## orf19.10979, Translation initiation factor IF-2 in Candida albicans

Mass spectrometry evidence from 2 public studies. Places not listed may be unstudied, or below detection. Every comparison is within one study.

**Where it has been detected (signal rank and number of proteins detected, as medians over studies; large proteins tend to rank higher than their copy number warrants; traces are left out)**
bone marrow-derived macrophages (Mus musculus with Candida albicans) [rank 570 of 9300 (1 study)]
cultured cells [rank 660 of 3300 (1 study)]

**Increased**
YNB-NAG vs YNB minimal medium [Candida albicans SC5314 cells]: 3.9-fold (n=4)
Lee medium vs YNB minimal medium [Candida albicans SC5314 cells]: 14-fold (n=4)
Spider medium vs YNB minimal medium [Candida albicans SC5314 cells]: 5.6-fold (n=4)